# Homo sapiens PCSK1N ProSAAS

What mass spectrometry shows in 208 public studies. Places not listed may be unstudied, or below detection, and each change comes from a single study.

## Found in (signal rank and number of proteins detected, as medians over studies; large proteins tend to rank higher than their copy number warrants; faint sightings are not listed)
* pancreatic islets [#14 of 3600 (3 studies, 10 to 47)]
* pheochromocytoma cells [#17 of 3600 (1 study)]
* stem cell-derived islets [#38 of 4700 (1 study)]
* ileal organoid cells [#9 of 22 (1 study)]
* spinal cord [#71 of 820 (1 study)]
* K cells [#15 of 23 (1 study)]
* cerebrospinal fluid [#86 of 720 (33 studies, middle half 70 to 140)]
* perirhinal cortex [#230 of 4900 (1 study)]
* entorhinal cortex [#240 of 4800 (1 study)]
* substantia nigra [#200 of 3200 (4 studies, 130 to 260)]
* middle temporal gyrus [#240 of 3200 (1 study)]
* subplate [#130 of 830 (1 study)]
* paraganglioma [#280 of 3500 (1 study)]
* sensorimotor cortex [#300 of 3200 (1 study)]
* CA1 region of hippocampus [#420 of 5300 (1 study)]
* brain [#420 of 3800 (5 studies, 120 to 1400)]
* temporal lobe [#420 of 3800 (1 study)]
* frontal cortex [#420 of 3700 (5 studies, 290 to 830)]
* cerebellar white matter [#210 of 890 (1 study)]
* jejunal mucosa [#600 of 6400 (1 study)]
* amygdala [#310 of 1700 (1 study)]
* medulla oblongata [#430 of 2900 (1 study)]
* occipital cortex [#500 of 3800 (1 study)]
* parietal cortex [#500 of 3700 (1 study)]
* vitreous humor [#200 of 600 (4 studies, 120 to 410)]
* jejunum [#110 of 160 (1 study)]
* urine [#350 of 1500 (7 studies, 20 to 750)]
* cerebral cortex [#620 of 4600 (6 studies, 370 to 2200)]
* striatum [#280 of 840 (1 study)]
* hippocampus [#670 of 4100 (4 studies, 560 to 930)]
* aqueous humor [#280 of 740 (4 studies, 200 to 430)]
* premotor cortex [#640 of 3700 (1 study)]
* jejunal enterocytes [#880 of 6200 (1 study)]
* adrenal medulla [#650 of 2400 (1 study)]
* cerebellar cortex [#400 of 790 (1 study)]
* motor cortex [#810 of 3000 (1 study)]
* pancreatic neuroendocrine neoplasm [#1200 of 7000 (1 study)]
* intestine [#730 of 2400 (2 studies, 670 to 790)]
* temporal cortex [#1100 of 4800 (2 studies, 490 to 1700)]
* placenta [#820 of 2500 (1 study)]
* craniopharyngioma [#1000 of 3600 (1 study)]
* prefrontal cortex [#720 of 1600 (3 studies, 570 to 880)]
* pancreatic tumor [#1800 of 7600 (3 studies, 1600 to 4000)]
* duodenum [#780 of 1300 (2 studies, 740 to 820)]
* neurons [#1600 of 5800 (1 study)]
* glioblastoma tumor [#1200 of 3100 (1 study)]
* KCNR cells [#2200 of 8700 (1 study)]
* white matter [#1200 of 2500 (4 studies, 260 to 1900)]
* seminal vesicle [#1000 of 1800 (1 study)]
* exocrine pancreas [#2000 of 6700 (1 study)]
* high-grade glioma [#1500 of 3500 (2 studies, 1400 to 1500)]
* induced neurons [#1900 of 5400 (4 studies, 670 to 2900)]
* exocrine pancreas parenchyma [#1300 of 2500 (1 study)]
* double-positive cells [#2000 of 5800 (1 study)]
* adrenal gland [#2100 of 6300 (3 studies, 2000 to 4300)]
* cortical organoids [#1900 of 4900 (1 study)]
* cortical neurons [#1300 of 2200 (1 study)]
* glioblastoma [#1900 of 5000 (2 studies, 1800 to 2000)]
* iPSC-derived dopaminergic neurons [#2600 of 8800 (1 study)]
* iPSC-derived midbrain dopaminergic neurons [#2400 of 6800 (2 studies, 960 to 3800)]
* pancreas [#2300 of 6200 (3 studies, 860 to 2900)]
* brainstem [#1900 of 4000 (1 study)]
* colon submucosa/wall [#1700 of 3000 (1 study)]
* cerebellum [#1900 of 3800 (2 studies, 1400 to 2500)]
* pluripotent stem cell-derived neurons [#2000 of 4100 (1 study)]
* thrombus [#1500 of 2300 (1 study)]
* olfactory bulb [#1900 of 3300 (1 study)]
* MAST109 cells [#3100 of 8700 (1 study)]
* telencephalic organoids [#2600 of 5900 (1 study)]
* pancreatic tumor epithelium [#1900 of 3200 (1 study)]
* 22Rv1 cells [#2500 of 4700 (4 studies, 1300 to 3800)]
* PeTa cells [#2200 of 3700 (1 study)]
* iPSC-derived neural cells [#3300 of 8300 (1 study)]
* WaGa cells (Homo sapiens with Merkel cell polyomavirus) [#2300 of 4200 (1 study)]
* Mast97 cells [#3400 of 8700 (1 study)]
* Purkinje cells [#2100 of 3400 (1 study)]
* cerebral organoids [#2900 of 6100 (3 studies, 2900 to 3700)]
* iPSC-derived neuronal cells [#3300 of 7600 (1 study)]
* colon mucosa [#2600 of 4600 (2 studies, 2400 to 2800)]
* mammary xenograft tumor (Homo sapiens with Mus musculus) [#3600 of 8100 (1 study)]
* ileum [#2400 of 3500 (1 study)]
* pancreatic duct-like organoids [#2700 of 4200 (1 study)]
* SH-SY5Y cells [#3700 of 7500 (7 studies, 1000 to 6300)]
* differentiated neural progenitor cells [#3300 of 5900 (1 study)]
* temporal artery [#2900 of 4200 (1 study)]
* Merkel cell carcinoma xenograft tumor (Homo sapiens with Mus musculus) [#4700 of 11000 (1 study)]
* right atrium [#3300 of 5200 (1 study)]
* NB1 cells [#4200 of 8300 (2 studies, 3700 to 4700)]
* MCF7 and T47D cells [#4000 of 7400 (1 study)]
* neural progenitor cells [#3700 of 5700 (1 study)]
* iPSC-derived astrocytes [#3500 of 5200 (1 study)]
* sperm [#3900 of 6300 (2 studies, 2100 to 5700)]
* colon organoids [#4200 of 6800 (1 study)]
* TT cells [#4600 of 8100 (1 study)]
* colon goblet cells [#4700 of 6800 (1 study)]
* HEK293 cells [#5300 of 8100 (1 study)]
* colorectal tumor [#6800 of 10000 (1 study)]

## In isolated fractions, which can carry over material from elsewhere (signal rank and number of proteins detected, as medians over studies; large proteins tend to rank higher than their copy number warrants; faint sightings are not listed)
* prefrontal cortex, extracellular vesicles [#42 of 820 (1 study)]
* iPSC-derived astrocytes, culture medium [#87 of 3100 (1 study)]
* caudate nucleus, extracellular vesicles [#54 of 840 (1 study)]
* HEK293T cells, culture medium [#86 of 1600 (1 study)]
* HEK293 cells, culture medium [#120 of 2500 (1 study)]
* hippocampus, lysis buffer extract [#200 of 4300 (1 study)]
* cerebrospinal fluid, bead-enriched fraction [#94 of 880 (1 study)]
* substantia nigra, neuromelanin granules [#140 of 1800 (1 study)]
* aqueous humor, depleted of abundant proteins [#78 of 530 (1 study)]
* cerebrospinal fluid, depleted of abundant proteins [#100 of 750 (3 studies, 73 to 480)]
* NBL-S cells, plasma membrane [#290 of 4800 (1 study)]
* hippocampus, extracellular vesicles [#120 of 870 (1 study)]
* cerebral organoids, extracellular vesicles [#220 of 1300 (1 study)]
* hippocampus, RIPA buffer extract [#410 of 4200 (1 study)]
* cerebrospinal fluid, extracellular vesicles [#230 of 1300 (1 study)]
* SW480 cells, culture medium [#580 of 5100 (1 study)]
* MIA PaCa-2 cells, culture medium [#420 of 2500 (1 study)]
* neuroblastoma xenograft, plasma membrane [#580 of 4300 (1 study)]
* brain, total lysate [#320 of 1100 (1 study)]
* urine, extracellular vesicles [#520 of 2200 (2 studies, 450 to 590)]
* pancreatic cancer cell lines, culture medium [#480 of 1800 (1 study)]
* cerebral cortex, microvessels [#990 of 6100 (1 study)]
* white matter, extracellular vesicles [#1000 of 3500 (1 study)]
* angular gyrus, sarkosyl-insoluble fraction [#1600 of 7500 (1 study)]
* spinal cord, synaptoneurosomes [#1500 of 5500 (1 study)]
* cerebral cortex, synaptoneurosomes [#1600 of 5400 (1 study)]

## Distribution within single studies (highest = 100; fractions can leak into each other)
* spinal cord 100, subplate 54, cerebellar white matter 25, striatum 19, down to dorsal subventricular zone 5
* NCI-H1975 cells culture medium 100, NCI-H23 cells culture medium 44, NCI-H1437 cells culture medium 7

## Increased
* amniotic fluid supernatant from human fetal pregnancies | myelomeningocele vs healthy fetuses | 2.7-fold (n=18)
* human cerebral organoids derived from stem cells | day 25 vs day 0 of differentiation | 1.6-fold (n=4)
* human cerebral organoids derived from stem cells | day 43 vs day 0 of differentiation | 2.5-fold (n=4)
* human cerebral organoids derived from stem cells | day 70 vs day 0 of differentiation | 4.1-fold (n=4)
* human cerebral organoids derived from stem cells | day 120 vs day 0 of differentiation | 3.9-fold (n=4)
* cortical neurons differentiated from human induced pluripotent stem cells vs neural progenitor cells differentiated from human induced pluripotent stem cells | neurons vs neural progenitor cells | 5.3-fold (n=6)
* 10-week cortical organoids differentiated from human induced pluripotent stem cells vs human induced pluripotent stem cells (UCLiOO017-A-1 line) | cortical organoids (IDMA medium) vs undifferentiated iPSCs | quantified only in IDMA organoid (n=3)
* patient-derived GNS166 glioma stem cells cultured as adherent neural stem cell cultures | 5 µM FRB44 vs untreated | 1.8-fold (n=4)
* patient-derived GNS166 glioma stem cells cultured as adherent neural stem cell cultures | 5 µM FRB56 vs untreated | 2.2-fold (n=4)
* lysosomes purified from human HEK293T cells | LYSET knockout vs wild type | 1.9-fold (n=3)
* human Huh7 hepatoma cells | 10 mM FAC vs untreated | 1.5-fold (n=4)
* human Huh7 hepatoma cells | 10 mM FAC with copper vs untreated | 1.7-fold (n=4)
* induced hepatocytes differentiated from human iPSCs in culture vs human induced pluripotent stem cells | induced hepatocytes vs iPSCs, both control | quantified only in iHep control (n=5)
* human hiPSC-derived Ngn2-induced neurons vs human hiPSCs | Ngn2-induced neurons (18 days) vs hiPSCs | 65-fold (n=2)
* human iPSC-derived NGN2-induced glial-free excitatory neurons (igNeurons) differentiated from iPSCs | 9 days of differentiation vs undifferentiated iPSCs | 13-fold (n=3)
* human iPSC-derived NGN2-induced glial-free excitatory neurons (igNeurons) differentiated from iPSCs | day 40 neurons vs undifferentiated iPSCs | 1.6-fold (n=3)
* human iPSC-derived cells carrying doxycycline-inducible NGN2, cultured feeder-free | day 7 of neuronal induction vs undifferentiated iPSCs | quantified only in Day 7 neurons (n=3)
* human iPSC-derived cells carrying doxycycline-inducible NGN2, cultured feeder-free | day 14 of neuronal induction vs undifferentiated iPSCs | quantified only in Day 14 neurons (n=3)
* human LUHMES cells differentiated towards neurons in culture | day 15 of differentiation vs day 0, wild type | quantified only in WT day 15 (n=3)
* human MCF7 breast cancer cells | STARD7 shRNA knockdown vs control shRNA | 1.8-fold (n=3)
* human MCF7 breast cancer cells | long-term estrogen-deprived (LTED) cells in their own estrogen-free medium vs parental cells in normal medium | 2.2-fold (n=3)
* human iPSC-derived patterned motor neurons | differentiation time point 10 vs time point 1 | 13-fold (n=2)
* human NB1 neuroblastoma cells | ALKAL2 with lorlatinib vs ALKAL2 alone, 24 h | 1.6-fold (n=2)
* formalin-fixed paraffin-embedded pancreas tissue from people | acinar cell carcinoma vs normal | 2.3-fold (n=9)
* human prostate cancer cell line clones edited with CRISPR-Cas9 | METTL1 knockout vs control | 6.8-fold (n=8)
* human ReNcell neural stem cells differentiated into neurons | day 3 vs day 0 of neuronal induction, 2D culture | 2.2-fold (n=2)
* human ReNcell neural stem cells differentiated into neurons | day 8 vs day 0 of neuronal induction, 2D culture | 3.9-fold (n=2)
* human ReNcell neural stem cells differentiated into neurons | day 18 vs day 0 of neuronal induction, 2D culture | 3.9-fold (n=2)
* human ReNcell neural stem cells differentiated into neurons | day 3 vs day 0 of neuronal induction, 3D culture | 1.6-fold (n=2); this study has 2 more such comparisons
* human SH-SY5Y neuroblastoma cells | differentiated vs undifferentiated, wild type | 57-fold (n=3)
* human SH-SY5Y neuroblastoma cells | FT671 vs DMSO, undifferentiated | 13-fold (n=3)
* human SH-SY5Y neuroblastoma cells | retinoic acid in 10% FBS for 6 days vs undifferentiated | 3.4-fold (n=3)
* human SH-SY5Y neuroblastoma cells | retinoic acid in 3% FBS for 6 days vs undifferentiated | 4.7-fold (n=3)
* human SH-SY5Y neuroblastoma cells | retinoic acid then retinoic acid plus TPA in 3% FBS for 6 days vs undifferentiated | 2.3-fold (n=3)
* human TOV-112D ovarian cancer cells treated with transfection reagent | tRNALeu(TAA) transfection vs no tRNA, both with 100 nM camptothecin | 1.9-fold (n=3)
* human WaGa Merkel cell carcinoma cells | TA shRNA knockdown vs no knockdown, both with doxycycline for 9 days | 1.7-fold (n=3)

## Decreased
* adrenal gland tissue from children | adrenocortical tumour vs normal adrenal tissue | 2.4-fold (n=32)
* human Calu-3 lung adenocarcinoma cells | ancestral SARS-CoV-2 (7 days) vs UV-inactivated ancestral virus | 1.5-fold (n=3)
* human Calu-3 lung adenocarcinoma cells | ancestral SARS-CoV-2 (7 days) vs not infected | 1.7-fold (n=3)
* human Calu-3 lung adenocarcinoma cells | alpha variant SARS-CoV-2 (7 days) vs not infected | 1.9-fold (n=3)
* brain microvessels isolated from post-mortem human cortex | development group (neonates and infants) vs children and adults | 2.4-fold (n=10)
* cerebrospinal fluid from human donors | 1% blood spike-in vs no blood | 2.9-fold (n=4)
* cerebrospinal fluid from human patients | subarachnoid hemorrhage vs control | 1.8-fold (n=4)
* colon tissue from colorectal cancer patients | colorectal cancer tumor vs adjacent normal tissue | 4-fold (n=45)
* human HEK293T cells | 10-fold excess cysteine vs complete medium (24 h) | 2-fold (n=4)
* human HEK293T cells | MG132 vs DMSO in complete medium | 3.4-fold (n=4)
* human HEK293T cells | MLN4924 vs DMSO in complete medium | 1.9-fold (n=4)
* human HEK293T cells | MG132 vs DMSO in cysteine-free medium | 1.8-fold (n=4)
* human HEK293T cells | MLN4924 vs DMSO in cysteine-free medium | 1.6-fold (n=4)
* day-12 induced neurons derived from human H9 embryonic stem cells | ATG12 knockout vs wild type | 1.8-fold (n=4)
* human iPSC-derived NGN2-induced glial-free excitatory neurons (igNeurons) differentiated from iPSCs | day 15 vs day 9 of differentiation | 1.6-fold (n=3)
* intestinal biopsies (ileum or colon) from newly diagnosed, treatment-naive patients and healthy controls | Crohn's disease vs healthy control | 2.4-fold (n=67)
* human MCF7 breast cancer cells | tamoxifen-resistant (TAMR) vs parental, both serum-starved and unstimulated | 1.9-fold (n=3)
* human NB1 neuroblastoma cells | ALKAL2 (24 h) vs untreated | 1.3-fold (n=2)
* human NCI-H660 cells | compound T (48 h) vs DMSO | 1.8-fold (n=3)
* hSYN1::dTomato-positive cells FACS-sorted from telencephalic organoids grown from human H9 dual reporter stem cells | day 120 vs day 40 in hSYN1::dTomato+ neurons | 1.9-fold (n=3)
* neurons differentiated from human pluripotent stem cells | fragile X syndrome vs control | 1.9-fold (n=4)
* human SH-SY5Y neuroblastoma cells | heterozygous USP7 knockout vs wild type, differentiated | 1.8-fold (n=3)
* formalin-fixed paraffin-embedded soft tissue sarcoma tumours from patients | leiomyosarcoma vs undifferentiated pleomorphic sarcoma | 2.3-fold (n=10)
* urine of adult people | CKD stage 5 vs healthy controls | 3.3-fold (n=6)
* human VL-17A cells (HepG2 derivative overexpressing alcohol dehydrogenase and CYP2E1) | 100 mM ethanol for 48 h vs untreated | 2.9-fold (n=5)

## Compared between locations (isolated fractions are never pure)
* cortical brain tissue of healthy adult humans | isolated cerebral vessels vs bulk cortical tissue | 9.6-fold higher (n=4)
* Homo sapiens cerebrospinal fluid | extracellular vesicles vs input CSF | 4-fold lower (n=2, technical repeats)
* FACS-sorted cells from human ileal organoids with a Venus reporter in the proglucagon gene | Venus-positive (proglucagon-expressing) cells vs Venus-negative cells | quantified only in Venus positive (n=3)
* Homo sapiens | hSYN1::dTomato+ neurons vs SOX2::EGFP+ progenitors at day 40 | 3.5-fold higher (n=3)
* Homo sapiens | hSYN1::dTomato+ neurons vs SOX2::EGFP+ progenitors at day 60 | 2.4-fold higher (n=3)
* Homo sapiens | hSYN1::dTomato+ neurons vs SOX2::EGFP+ progenitors at day 90 | 2.1-fold higher (n=3)
* Homo sapiens | islets vs exocrine tissue, non-pregnant | 62-fold higher (n=6)
* formalin-fixed paraffin-embedded mid-gestation human fetal brain tissue (14-16 gestational weeks) | spinal cord vs cerebral cortex | 12-fold higher (n=6)
* laser-microdissected formalin-fixed post-mortem human brain tissue | white matter vs cortex in control brain | 5.8-fold lower (n=3)

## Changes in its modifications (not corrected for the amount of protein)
* S4 phosphorylation (Q9UHG2): differentiated human SGBS adipocytes at day 12 vs human SGBS preadipocytes | differentiated adipocytes (solvent) vs preadipocytes | quantified only in solvent (n=4)